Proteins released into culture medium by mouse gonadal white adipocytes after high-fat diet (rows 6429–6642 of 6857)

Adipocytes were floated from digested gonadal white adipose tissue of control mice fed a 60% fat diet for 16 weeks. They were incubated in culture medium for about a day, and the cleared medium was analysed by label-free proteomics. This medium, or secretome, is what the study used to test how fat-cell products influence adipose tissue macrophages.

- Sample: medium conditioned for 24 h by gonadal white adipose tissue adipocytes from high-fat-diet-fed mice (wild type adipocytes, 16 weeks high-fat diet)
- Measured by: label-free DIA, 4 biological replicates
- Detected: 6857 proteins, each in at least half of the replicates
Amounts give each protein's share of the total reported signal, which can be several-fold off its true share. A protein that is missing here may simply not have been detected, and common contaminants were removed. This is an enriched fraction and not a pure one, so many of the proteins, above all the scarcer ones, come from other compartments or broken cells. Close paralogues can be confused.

rank	gene_name	protein	abundance (ppm)	usual_location
6429	Zer1	Protein zer-1 homolog	2.1	
6430	Slc67a1	Solute carrier family 22 member 18	2.1	apical cell membrane
6431	Cnot6l	CCR4-NOT transcription complex subunit 6-like	2.1	cytoplasm and nucleus
6432	Pdcd11	Protein RRP5 homolog	2.1	nucleus and nucleolus
6433	Tarbp2	RISC-loading complex subunit TARBP2	2.1	cytoplasm and perinuclear region
6434	Tmem63a	Mechanosensitive cation channel TMEM63A	2.1	lysosome and early endosome membrane
6435	Aim2	Interferon-inducible protein AIM2	2.1	cytoplasm and inflammasome
6436	Cln3	Battenin	2.1	lysosome and late endosome
6437	Med12	Mediator of RNA polymerase II transcription subunit 12	2.1	nucleus
6438	Fbxo30	F-box only protein 30	2.1	
6439	Slc7a8	Large neutral amino acids transporter small subunit 2	2.1	cell membrane and basolateral cell membrane
6440	Atg4c	Cysteine protease ATG4C	2.1	cytoplasm
6441	Prmt9	Protein arginine N-methyltransferase 9	2.1	cytoplasm
6442	Map3k6	Mitogen-activated protein kinase kinase kinase 6	2.1	
6443	Efcab14	EF-hand calcium-binding domain-containing protein 14	2.1	
6444	Herc2	E3 ubiquitin-protein ligase HERC2	2.1	cytoplasm and cytoskeleton
6445	Trmt1l	tRNA (guanine(27)-N(2))-dimethyltransferase	2	nucleus and nucleolus
6446	Prpf40b	Pre-mRNA-processing factor 40 homolog B	2	nucleus
6447	Prim1	DNA primase small subunit	2	
6448	Gpr155	Lysosomal cholesterol signaling protein	2	lysosome
6449	Pbrm1	Protein polybromo-1	2	nucleus
6450	Pelo	Protein pelota homolog	2	cytoplasm
6451	Atg9a	Autophagy-related protein 9A	2	preautophagosomal structure membrane and cytoplasmic vesicle
6452	Ell	RNA polymerase II elongation factor ELL	2	nucleus and cajal body
6453	Limk1	LIM domain kinase 1	2	cytoplasm and nucleus
6454	Slc35e2a	Solute carrier family 35 member E2A	2	membrane
6455	Ferry3	FERRY endosomal RAB5 effector complex subunit 3	2	cytoplasm and early endosome
6456	Agmo	Alkylglycerol monooxygenase	2	endoplasmic reticulum
6457	Pnpla7	Patatin-like phospholipase domain-containing protein 7	2	endoplasmic reticulum and lipid droplet
6458	Znf598	E3 ubiquitin-protein ligase ZNF598	2	cytoplasm and cytosol
6459	Nudt8	Mitochondrial coenzyme A diphosphatase NUDT8	2	mitochondrion
6460	Hace1	E3 ubiquitin-protein ligase HACE1	2	Golgi and cytoplasm
6461	Ints14	Integrator complex subunit 14	2	nucleus
6462	Tdrd3	Tudor domain-containing protein 3	2	cytoplasm and nucleus
6463	Krr1	KRR1 small subunit processome component homolog	2	nucleus and nucleolus
6464	Nelfe	Negative elongation factor E	2	nucleus and chromosome
6465	Or52x1	Olfactory receptor	2	
6466	Ddx20	Probable ATP-dependent RNA helicase DDX20	2	cytoplasm and nucleus
6467	Ddhd1	Phospholipase DDHD1	2	cytoplasm
6468	Cenpc	Centromere protein C	2	nucleus and chromosome
6469	Fam216a	Protein FAM216A	2	
6470	Sik2	Serine/threonine-protein kinase SIK2	2	cytoplasm
6471	Dhx34	Probable ATP-dependent RNA helicase DHX34	2	
6472	Suds3	Sin3 histone deacetylase corepressor complex component SDS3	2	nucleus
6473	Atl1	Atlastin-1	2	endoplasmic reticulum and Golgi
6474	Tbc1d10a	TBC1 domain family member 10A	2	cell projection and microvillus
6475	Cadm4	Cell adhesion molecule 4	2	membrane
6476	Pop7	Ribonuclease P protein subunit p20	2	nucleus and nucleolus
6477	Kxd1	KxDL motif-containing protein 1	2	lysosome
6478	Mrpl43	Large ribosomal subunit protein mL43	1.9	mitochondrion
6479	Ano8	Anoctamin-8	1.9	cell membrane
6480	Btbd9	BTB/POZ domain-containing protein 9	1.9	
6481	Slc48a1	Heme transporter HRG1	1.9	endosome membrane and lysosome
6482	Nyap1	Neuronal tyrosine-phosphorylated phosphoinositide-3-kinase adapter 1	1.9	
6483	Ncbp3	Nuclear cap-binding protein subunit 3	1.9	nucleus and cytoplasm
6484	Zfp36l2	mRNA decay activator protein ZFP36L2	1.9	nucleus and cytoplasm
6485	Relb	Transcription factor RelB	1.9	nucleus and cytoplasm
6486	Tarbp1	tRNA (guanosine(18)-2'-O)-methyltransferase TARBP1	1.9	
6487	Rbm24	RNA-binding protein 24	1.9	nucleus and cytoplasm
6488	Spi1	Transcription factor PU.1	1.9	nucleus
6489	Slc30a5	Proton-coupled zinc antiporter SLC30A5	1.9	Golgi and cytoplasmic vesicle
6490	Ints5	Integrator complex subunit 5	1.9	nucleus and cytoplasm
6491	Ints10	Integrator complex subunit 10	1.9	nucleus
6492	Nfkbie	NF-kappa-B inhibitor epsilon	1.8	cytoplasm
6493	Snx10	Sorting nexin-10	1.8	cytoplasm and endosome membrane
6494	Ddx27	Probable ATP-dependent RNA helicase DDX27	1.8	nucleus and nucleolus
6495	Mtcl2	Microtubule cross-linking factor 2	1.8	secreted and cytoplasm
6496	Ccdc51	Mitochondrial potassium channel	1.8	mitochondrion
6497	Rspry1	RING finger and SPRY domain-containing protein 1	1.8	secreted
6498	Cldn34b3	Claudin 34B3	1.8	
6499	Ythdc2	3'-5' RNA helicase YTHDC2	1.8	cytoplasm and perinuclear region
6500	Fars2	Phenylalanine--tRNA ligase, mitochondrial	1.8	mitochondrion
6501	Sec16a	SEC16 homolog A, endoplasmic reticulum export factor	1.8	
6502	Rapgef6	Rap guanine nucleotide exchange factor (GEF) 6	1.8	
6503	Rpp38	Ribonuclease P protein subunit p38	1.8	nucleus and nucleolus
6504	Mast2	Microtubule-associated serine/threonine-protein kinase 2	1.8	membrane and cytoplasm
6505	Rasgrp2	RAS guanyl-releasing protein 2	1.8	cytoplasm and cytosol
6506	Pfkfb1	6-phosphofructo-2-kinase/fructose-2,6-bisphosphatase 1	1.8	
6507	Tmed8	Protein TMED8	1.8	
6508	Terf2	Telomeric repeat-binding factor 2	1.8	nucleus and chromosome
6509	Pank1	Pantothenate kinase 1	1.8	nucleus and nucleolus
6510	A630001G21Rik	RIKEN cDNA A630001G21 gene	1.8	
6511	Prag1	Inactive tyrosine-protein kinase PRAG1	1.8	cytoplasm and nucleus
6512	Akap8l	A-kinase anchor protein 8-like	1.7	nucleus and pml body
6513	Dock4	Dedicator of cytokinesis protein 4	1.7	cell membrane and cytoplasm
6514	Setd1a	Histone-lysine N-methyltransferase SETD1A	1.7	nucleus and chromosome
6515	Azi2	5-azacytidine-induced protein 2	1.7	cytoplasm
6516	Haus6	HAUS augmin-like complex, subunit 6	1.7	
6517	Coq10b	Coenzyme Q-binding protein COQ10 homolog B, mitochondrial	1.7	mitochondrion
6518	Pkp4	Plakophilin-4	1.7	cell junction and desmosome
6519	Zc3hav1		1.7	
6520	B3galt2	Beta-1,3-galactosyltransferase 2	1.7	Golgi
6521	Slc4a8	Electroneutral sodium bicarbonate exchanger 1	1.7	cell membrane and apical cell membrane
6522	Cib1	Calcium and integrin-binding protein 1	1.7	membrane and cell membrane
6523	Phaf1	Phagosome assembly factor 1	1.7	cytoplasm and preautophagosomal structure
6524	Ntn4	Netrin-4	1.7	secreted and extracellular space
6525	Pklr	Pyruvate kinase	1.7	
6526	Plcl1	Inactive phospholipase C-like protein 1	1.7	cytoplasm
6527	Tex55	Testis-specific expressed protein 55	1.7	nucleus
6528	Cnep1r1	Nuclear envelope phosphatase-regulatory subunit 1	1.7	nucleus and cytoplasm
6529	Nup188	Nucleoporin NUP188	1.7	nucleus and nuclear pore complex
6530	Fibp	Acidic fibroblast growth factor intracellular-binding protein	1.7	nucleus and endomembrane system
6531	Chd2	Chromodomain-helicase-DNA-binding protein 2	1.7	nucleus
6532	Cpeb3	Cytoplasmic polyadenylation element-binding protein 3	1.7	cytoplasm and nucleus
6533	Ncam1	Neural cell adhesion molecule 1	1.7	cell membrane
6534	1700010I14Rik	RIKEN cDNA 1700010I14 gene	1.7	
6535	Katnal2	Katanin p60 ATPase-containing subunit A-like 2	1.7	cytoplasm and cytoskeleton
6536	Aoah	Acyloxyacyl hydrolase	1.7	secreted and cytoplasmic vesicle
6537	Abcb8	Mitochondrial potassium channel ATP-binding subunit	1.7	mitochondrion
6538	Ociad2	OCIA domain-containing protein 2	1.7	endosome and mitochondrion
6539	Fam89b	Leucine repeat adapter protein 25	1.7	cytoplasm and cell projection
6540	Ggcx	Vitamin K-dependent gamma-carboxylase	1.7	endoplasmic reticulum
6541	Manea	Glycoprotein endo-alpha-1,2-mannosidase	1.6	Golgi
6542	Tmub2	Transmembrane and ubiquitin-like domain-containing protein 2	1.6	membrane
6543	Shkbp1	SH3KBP1-binding protein 1	1.6	lysosome
6544	Exd2	Exonuclease 3'-5' domain-containing protein 2	1.6	mitochondrion and nucleus
6545	Arhgap35	Rho GTPase-activating protein 35	1.6	cytoplasm and cytoskeleton
6546	Xylt2	Xylosyltransferase 2	1.6	Golgi and secreted
6547	Trrap	Transformation/transcription domain-associated protein	1.6	nucleus
6548	Tmem259	Membralin	1.6	endoplasmic reticulum
6549	Cep85l	Centrosomal protein 85-like	1.6	
6550	Cd200r4	Cell surface glycoprotein CD200 receptor 4	1.6	membrane
6551	Tpcn2	Two pore channel protein 2	1.6	late endosome membrane and lysosome
6552	Spaca7	Sperm acrosome-associated protein 7	1.6	secreted and cytoplasmic vesicle
6553	Socs6	Suppressor of cytokine signaling 6	1.6	
6554	Stab2	Stabilin-2	1.6	cytoplasm and cell membrane
6555	Mettl2	tRNA N(3)-cytidine methyltransferase METTL2	1.6	cytoplasm
6556	Ssh1	Protein phosphatase Slingshot homolog 1	1.6	cytoplasm and cytoskeleton
6557	Med4	Mediator of RNA polymerase II transcription subunit 4	1.6	nucleus
6558	Ankh	Mineralization regulator ANKH	1.6	cell membrane
6559	Klhdc10	Kelch domain-containing protein 10	1.6	nucleus and cytoplasm
6560	Ybx2	Y box protein 2	1.6	
6561	Ces2c	Acylcarnitine hydrolase	1.6	microsome and endoplasmic reticulum
6562	Mrpl48	Mitochondrial ribosomal protein L48	1.5	
6563	Vps54	Vacuolar protein sorting-associated protein 54	1.5	Golgi and membrane
6564	Tmem45a2	2310005G13Rik protein	1.5	
6565	Rbms2	RNA-binding motif, single-stranded-interacting protein 2	1.5	nucleus
6566	Mtmr1	Phosphatidylinositol-3-phosphate phosphatase MTMR1	1.5	cell membrane and cytoplasm
6567	Dus2	tRNA-dihydrouridine(20) synthase [NAD(P)+]-like	1.5	cytoplasm and endoplasmic reticulum
6568	Uhrf1	E3 ubiquitin-protein ligase UHRF1	1.5	nucleus
6569	Nsa2	Ribosome biogenesis protein NSA2 homolog	1.5	nucleus and nucleolus
6570	Ttc5	Tetratricopeptide repeat protein 5	1.5	nucleus and cytoplasm
6571	Arhgef40	Rho guanine nucleotide exchange factor 40	1.5	cytoplasm
6572	Wdtc1	WD and tetratricopeptide repeats protein 1	1.5	
6573	Hgfac	Hepatocyte growth factor activator serine protease	1.5	secreted
6574	Emcn	Endomucin	1.5	membrane
6575	Klb	Beta-klotho	1.5	cell membrane
6576	Arhgef33	Rho guanine nucleotide exchange factor 33	1.5	
6577	Tor4a	Torsin-4A	1.5	membrane
6578	Peg10	Retrotransposon-derived protein PEG10	1.5	extracellular vesicle membrane and cytoplasm
6579	Mrps18a	Large ribosomal subunit protein mL66	1.5	mitochondrion
6580	Ttc28	Tetratricopeptide repeat protein 28	1.5	cytoplasm and cytoskeleton
6581	Tlk2	Serine/threonine-protein kinase tousled-like 2	1.5	nucleus and nucleoplasm
6582	Wdr3	WD repeat-containing protein 3	1.5	nucleus and nucleolus
6583	Rell1	RELT-like protein 1	1.5	cell membrane
6584	Pars2	Probable proline--tRNA ligase, mitochondrial	1.5	mitochondrion
6585	Hps3	BLOC-2 complex member HPS3	1.5	cytoplasm and cytosol
6586	Mmtag2	Multiple myeloma tumor-associated protein 2 homolog	1.5	
6587	Slc25a40	Mitochondrial glutathione transporter SLC25A40	1.5	mitochondrion
6588	Slc25a25	Mitochondrial adenyl nucleotide antiporter SLC25A25	1.5	mitochondrion
6589	Zyg11b	Protein zyg-11 homolog B	1.5	
6590	Rmnd1	Required for meiotic nuclear division protein 1 homolog	1.5	mitochondrion
6591	Rasal2	RAS protein activator like 2	1.5	
6592	Fgd2	FYVE, RhoGEF and PH domain-containing protein 2	1.5	cytoplasm and nucleus
6593	Mau2	MAU2 chromatid cohesion factor homolog	1.5	nucleus and nucleoplasm
6594	Mob3a	MOB kinase activator 3A	1.5	
6595	Med17	Mediator of RNA polymerase II transcription subunit 17	1.5	nucleus
6596	Itga3	Integrin alpha-3	1.5	cell membrane and cell projection
6597	Pus1	Pseudouridylate synthase 1 homolog	1.5	nucleus and cytoplasm
6598	Mrps11	Small ribosomal subunit protein uS11m	1.5	mitochondrion
6599	Mrpl55	Large ribosomal subunit protein mL55	1.4	mitochondrion
6600	Magea4	MAGE family member A4	1.4	
6601	Tmem62	Transmembrane protein 62	1.4	membrane
6602	Wac	WW domain-containing adapter protein with coiled-coil	1.4	nucleus
6603	Snx29	Sorting nexin-29	1.4	
6604	Bms1	BMS1 homolog, ribosome assembly protein (Yeast)	1.4	
6605	Fcrl2	Fc receptor like 2	1.4	
6606	Sap30bp	SAP30-binding protein	1.4	nucleus
6607	Nbeal2	Neurobeachin-like protein 2	1.4	endoplasmic reticulum
6608	Kdelr3	ER lumen protein-retaining receptor 3	1.4	endoplasmic reticulum and Golgi
6609	Dhx57	Putative ATP-dependent RNA helicase DHX57	1.4	
6610	Spice1	Spindle and centriole-associated protein 1	1.4	cytoplasm and cytoskeleton
6611	Sulf2	Sulfatase 2	1.4	
6612	Adcy9	Adenylate cyclase type 9	1.4	cell membrane
6613	Ehmt2	Histone-lysine N-methyltransferase EHMT2	1.4	nucleus and chromosome
6614	Frem1	FRAS1-related extracellular matrix protein 1	1.4	secreted and extracellular space
6615	Gins3	DNA replication complex GINS protein PSF3	1.4	nucleus and chromosome
6616	Lrrc8c	Volume-regulated anion channel subunit LRRC8C	1.4	cell membrane and endoplasmic reticulum
6617	Jun	Transcription factor Jun	1.4	nucleus
6618	Dcun1d5	DCN1-like protein 5	1.4	nucleus and cytoplasm
6619	Hivep1	Human immunodeficiency virus type I enhancer binding protein 1	1.4	
6620	Pik3r5	Phosphoinositide 3-kinase regulatory subunit 5	1.4	nucleus and cytoplasm
6621	Nepro	Nucleolus and neural progenitor protein	1.4	nucleus and nucleolus
6622	Sos1	Son of sevenless homolog 1	1.3	
6623	Exd1	piRNA biogenesis protein EXD1	1.3	cytoplasm
6624	Dhx35	Probable ATP-dependent RNA helicase DHX35	1.3	
6625	Ndor1	NADPH-dependent diflavin oxidoreductase 1	1.3	cytoplasm and perinuclear region
6626	Med29	Mediator of RNA polymerase II transcription subunit 29	1.3	nucleus
6627	Ascc1	Activating signal cointegrator 1 complex subunit 1	1.3	nucleus
6628	Pde1b	Dual specificity calcium/calmodulin-dependent 3',5'-cyclic nucleotide phosphodiesterase 1B	1.3	cytoplasm and cytosol
6629	Ctag2	L antigen family member 3	1.3	
6630	Map3k2	Mitogen-activated protein kinase kinase kinase 2	1.3	cytoplasm and nucleus
6631	Ube2q2	Ubiquitin-conjugating enzyme E2 Q2	1.3	cytoplasm
6632	Eif2ak4	eIF-2-alpha kinase GCN2	1.3	cytoplasm
6633	Fbxl18	F-box and leucine-rich repeat protein 18	1.3	
6634	Adamtsl4	ADAMTS-like protein 4	1.3	secreted and extracellular space
6635	Sgsm2	Small G protein signaling modulator 2	1.3	cytoplasm and melanosome
6636	Mtmr14	Phosphatidylinositol-3,5-bisphosphate 3-phosphatase MTMR14	1.3	cytoplasm
6637	Cxadr	Coxsackievirus and adenovirus receptor homolog	1.3	cell membrane and basolateral cell membrane
6638	Spata13	Spermatogenesis associated 13	1.3	
6639	Haus1	HAUS augmin-like complex subunit 1	1.3	cytoplasm and cytoskeleton
6640	Chtop	Chromatin target of PRMT1 protein	1.3	nucleus and nucleolus
6641	Thoc7	THO complex subunit 7 homolog	1.3	cytoplasm and nucleus
6642	Cript	Cysteine-rich PDZ-binding protein	1.3	cytoplasm and synapse